**ddx19a (RNA helicase) in Danio rerio**

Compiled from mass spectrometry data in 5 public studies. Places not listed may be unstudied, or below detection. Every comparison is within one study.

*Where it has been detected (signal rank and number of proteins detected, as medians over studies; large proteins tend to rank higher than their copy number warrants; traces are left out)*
- testis; no. 110 of 1100 (1 study)
- sperm; no. 520 of 4700 (1 study)
- PAC2 cells; no. 830 of 6400 (1 study)
- embryo; no. 1500 of 3800 (1 study)

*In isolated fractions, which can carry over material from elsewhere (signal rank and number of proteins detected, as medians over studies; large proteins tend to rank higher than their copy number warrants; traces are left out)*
- lens, nucleus; no. 210 of 1500 (1 study)
- lens, cortex; no. 230 of 1600 (1 study)